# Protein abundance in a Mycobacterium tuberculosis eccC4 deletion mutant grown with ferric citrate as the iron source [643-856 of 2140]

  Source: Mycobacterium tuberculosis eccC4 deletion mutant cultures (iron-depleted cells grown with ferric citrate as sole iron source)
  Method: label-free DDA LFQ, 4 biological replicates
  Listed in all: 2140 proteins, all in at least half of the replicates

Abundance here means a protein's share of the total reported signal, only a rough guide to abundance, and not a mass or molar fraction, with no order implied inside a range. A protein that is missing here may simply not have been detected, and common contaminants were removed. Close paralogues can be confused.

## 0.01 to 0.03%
gene	name
ahpE	Alkyl hydroperoxide reductase E
aldC	Probable aldehyde dehydrogenase AldC
amiC	Putative amidase AmiC
argB	Acetylglutamate kinase
argC	N-acetyl-gamma-glutamyl-phosphate reductase
argD	Acetylornithine aminotransferase
argH	Argininosuccinate lyase
aroG	Phospho-2-dehydro-3-deoxyheptonate aldolase AroG
asd	Aspartate-semialdehyde dehydrogenase
bagA	ATPase BagA
bcpB	Putative peroxiredoxin Rv1608c
bsaP	Biotin synthase auxiliary protein
clpX	ATP-dependent Clp protease ATP-binding subunit ClpX
cpsA	Possible conserved protein CpsA
ctaC	Cytochrome c oxidase subunit 2
cysH	Adenosine 5'-phosphosulfate reductase
cysK1	O-acetylserine sulfhydrylase
cysM	O-phosphoserine sulfhydrylase
cysQ	3'-phosphoadenosine 5'-phosphate phosphatase
dapB	4-hydroxy-tetrahydrodipicolinate reductase
dapE	Putative succinyl-diaminopimelate desuccinylase DapE
dapF	Diaminopimelate epimerase
ddn	Deazaflavin-dependent nitroreductase
dhaA	Haloalkane dehalogenase 3
dnaJ2	Chaperone protein DnaJ 2
dyp	Dye-decolorizing peroxidase
eccA3	ESX-3 secretion system protein EccA3
echA17	Probable enoyl-CoA hydratase EchA17
eis	N-acetyltransferase Eis
ephD	Probable oxidoreductase EphD
epiA	GDP-L-fucose synthase
esxL	ESAT-6-like protein EsxL
fabD	Malonyl CoA-acyl carrier protein transacylase
fabG3	3-alpha-(or 20-beta)-hydroxysteroid dehydrogenase
fadA5	Steroid 3-ketoacyl-CoA thiolase
fadD15	Long-chain-fatty-acid--CoA ligase FadD15
fadD21	Putative fatty-acid--CoA ligase FadD21
fadD25	Putative fatty-acid--CoA ligase fadD25
fadD26	Long-chain-fatty-acid--AMP ligase FadD26
fadD6	Medium/long-chain-fatty-acid--CoA ligase FadD6
fadE16	Possible acyl-CoA dehydrogenase FadE16
fadE19	Possible acyl-CoA dehydrogenase FadE19 (MMGC)
fadE2	Probable acyl-CoA dehydrogenase FadE2
fadE5	Broad-specificity linear acyl-CoA dehydrogenase FadE5
fadE6	Probable acyl-CoA dehydrogenase FadE6
ftsY	Signal recognition particle receptor FtsY
ftsZ	Cell division protein FtsZ
gabT	4-aminobutyrate aminotransferase
galE1	UDP-glucose 4-epimerase
ggtB	Probable gamma-glutamyltranspeptidase GgtB (Gamma-glutamyltransferase) (Glutamyl transpeptidase)
glnA3	Probable glutamine synthetase GlnA3 (Glutamine synthase) (GS-I)
glnH	Probable glutamine-binding lipoprotein GlnH (GLNBP)
glpQ1	Probable glycerophosphodiester phosphodiesterase 1
glyA2	Serine hydroxymethyltransferase 2
gpgP	Glucosyl-3-phosphoglycerate phosphatase
gpsA2	Glycerol-3-phosphate dehydrogenase [NAD(P)+] 2
grcC1	Nonaprenyl diphosphate synthase
grcC2	Dimethylallyltranstransferase
guaB	Inosine-5'-monophosphate dehydrogenase
hrcA	Heat-inducible transcription repressor HrcA
hsaA	Flavin-dependent monooxygenase, oxygenase subunit HsaA
htm	2-heptyl-1-hydroxyquinolin-4(1H)-one methyltransferase
hupB	DNA-binding protein HupB
icl	Isocitrate lyase
ileS	Isoleucine--tRNA ligase
ilvA	L-threonine dehydratase biosynthetic IlvA
ilvG	Acetolactate synthase large subunit IlvG
ino1	Inositol-3-phosphate synthase
ispD	2-C-methyl-D-erythritol 4-phosphate cytidylyltransferase
korB	2-oxoglutarate oxidoreductase subunit KorB
lexA	LexA repressor
lipN	Carboxylic ester hydrolase LipN
lppM	Protein LppM
lppO	Putative lipoprotein LppO
lpqB	Lipoprotein LpqB
lpqD	Probable conserved lipoprotein LpqD
lpqO	Probable conserved lipoprotein LpqO
lpqY	Trehalose-binding lipoprotein LpqY
lysA	Diaminopimelate decarboxylase
lysS1	Lysine--tRNA ligase 1
metH	Methionine synthase
metZ	O-succinylhomoserine sulfhydrylase
mmaA1	Mycolic acid methyltransferase MmaA1
mmaA3	Methoxy mycolic acid synthase MmaA3
mrp	Iron-sulfur cluster carrier protein
mrr	Probable restriction system protein Mrr
mshB	1D-myo-inositol 2-acetamido-2-deoxy-alpha-D-glucopyranoside deacetylase
murF	UDP-N-acetylmuramoyl-tripeptide--D-alanyl-D-alanine ligase
nadE	Glutamine-dependent NAD(+) synthetase
nrdF2	Ribonucleoside-diphosphate reductase subunit beta nrdF2
nrnA	Bifunctional oligoribonuclease and PAP phosphatase NrnA
nuoF	NADH-quinone oxidoreductase subunit F
nuoI	NADH-quinone oxidoreductase subunit I
nusA	Transcription termination/antitermination protein NusA
opcA	Putative OXPP cycle protein OpcA
oplA	Probable 5-oxoprolinase OplA (5-oxo-L-prolinase) (Pyroglutamase) (5-OPASE)
pat	Aromatic amino acid aminotransferase
pdxH	Pyridoxine 5'-phosphate oxidase
pgmA	Probable phosphoglucomutase PgmA (Glucose phosphomutase) (PGM)
pheS	Phenylalanine--tRNA ligase alpha subunit
pheT	Phenylalanine--tRNA ligase beta subunit
phoU1	Phosphate-specific transport system accessory protein PhoU homolog 1
php	Phosphotriesterase homology protein
pks15	Putative inactive phenolphthiocerol synthesis polyketide synthase type I Pks15
ponA1	Penicillin-binding protein 1A
ppk2	GDP-polyphosphate phosphotransferase
ppsB	Phenolphthiocerol/phthiocerol polyketide synthase subunit B
purD	Phosphoribosylamine--glycine ligase
purE	N5-carboxyaminoimidazole ribonucleotide mutase
purK	N5-carboxyaminoimidazole ribonucleotide synthase
purM	Phosphoribosylformylglycinamidine cyclo-ligase
purQ	Phosphoribosylformylglycinamidine synthase subunit PurQ
purS	Phosphoribosylformylglycinamidine synthase subunit PurS
qcrA	Cytochrome bc1 complex Rieske iron-sulfur subunit
rbpA	RNA polymerase-binding protein RbpA
ribH	6,7-dimethyl-8-ribityllumazine synthase
rmlA	Glucose-1-phosphate thymidylyltransferase
rmlB	dTDP-glucose 4,6-dehydratase
rnj	Ribonuclease J
rplV	Large ribosomal subunit protein uL22
rpmE	Large ribosomal subunit protein bL31
Rv0044c	Possible oxidoreductase
Rv0048c	Uncharacterized protein Rv0048c
Rv0077c	Probable oxidoreductase
Rv0078A	Nucleotidyl transferase AbiEii/AbiGii toxin family protein
Rv0140	Conserved protein
Rv0161	Possible oxidoreductase
Rv0216	Double hotdog hydratase
Rv0227c	Probable conserved membrane protein
Rv0272c	Alpha/beta hydrolase
Rv0309	Possible conserved exported protein
Rv0390	Conserved protein
Rv0398c	Possible secreted protein
Rv0435c	Putative conserved ATPase
Rv0466	Conserved protein
Rv0480c	Hydrolase Rv0480c
Rv0500A	Putative DNA-binding protein Rv0500A
Rv0567	Probable methyltransferase/methylase
Rv0613c	Uncharacterized protein
Rv0634c	Possible glyoxalase II (Hydroxyacylglutathione hydrolase) (GLX II)
Rv0654	Carotenoid cleavage oxygenase
Rv0769	Uncharacterized oxidoreductase Rv0769
Rv0786c	Protein Rv0786c
Rv0811c	Conserved protein
Rv0813c	Peroxynitrite isomerase 2
Rv1019	Probable transcriptional regulatory protein (Probably TetR-family)
Rv1117	Conserved protein
Rv1220c	Probable O-methyltransferase Rv1220c
Rv1232c	Conserved protein
Rv1260	Uncharacterized protein Rv1260
Rv1265	Uncharacterized protein Rv1265
Rv1276c	Uncharacterized protein Rv1276c
Rv1333	Uncharacterized aminopeptidase Rv1333
Rv1377c	Putative transferase
Rv1462	Iron-sulfur cluster assembly SufBD family protein Rv1462
Rv1496	Probable GTPase Rv1496
Rv1543	Uncharacterized oxidoreductase Rv1543
Rv1598c	Conserved protein
Rv1722	Possible carboxylase
Rv1769	Conserved protein
Rv1813c	Uncharacterized protein Rv1813c
Rv1919c	Conserved protein
Rv1996	Universal stress protein Rv1996
Rv2028c	Universal stress protein Rv2028c
Rv2149c	Purine nucleoside phosphorylase Rv2149c
Rv2170	GCN5-like protein acetyltransferase Rv2170
Rv2228c	Bifunctional protein Rv2228c
Rv2229c	Uncharacterized protein Rv2229c
Rv2251	Possible flavoprotein
Rv2406c	Conserved protein
Rv2466c	Thioredoxin-like reductase Rv2466c
Rv2468c	Uncharacterized protein Rv2468c
Rv2536	Probable conserved transmembrane protein
Rv2556c	UPF0047 protein Rv2556c
Rv2565	Uncharacterized NTE family protein Rv2565
Rv2575	Uncharacterized protein Rv2575
Rv2632c	Uncharacterized protein Rv2632c
Rv2670c	Cell division protein ZapE
Rv2672	Possible secreted protease
Rv2675c	Methyltransf_25 domain-containing protein
Rv2680	Conserved protein
Rv2766c	Probable short-chain type dehydrogenase/reductase
Rv2857c	Probable short-chain type dehydrogenase/reductase
Rv2951c	Phthiodiolone/phenolphthiodiolone dimycocerosates ketoreductase
Rv2953	Trans-acting enoyl reductase
Rv3050c	Probable transcriptional regulatory protein (Probably AsnC-family)
Rv3197	Probable conserved ATP-binding protein ABC transporter
Rv3200c	Possible transmembrane cation transporter
Rv3213c	Possible SOJ/para-related protein
Rv3256c	Conserved protein
Rv3329	Probable aminotransferase Rv3329
Rv3519	Acetoacetate decarboxylase
Rv3626c	Hydrolase
Rv3651	Uncharacterized protein
Rv3669	Probable conserved transmembrane protein
Rv3716c	Nucleoid-associated protein Rv3716c
Rv3729	Possible transferase
Rv3767c	Putative S-adenosyl-L-methionine-dependent methyltransferase Rv3767c
Rv3814c	Possible acyltransferase
Rv3816c	Possible acyltransferase
serB2	Phosphoserine phosphatase SerB2
serS	Serine--tRNA ligase
sseB	Putative thiosulfate sulfurtransferase SseB
thrB	Homoserine kinase
thyX	Flavin-dependent thymidylate synthase
treS	Trehalose synthase/amylase TreS
trkA	Trk system potassium uptake protein TrkA
trpE	Anthranilate synthase component 1
trpS	Tryptophan--tRNA ligase
ureG	Urease accessory protein UreG
vapB10	Putative antitoxin VapB10
whiA	Probable cell division protein WhiA
zmp1	Probable zinc metalloprotease Zmp1
zwf2	Glucose-6-phosphate 1-dehydrogenase 2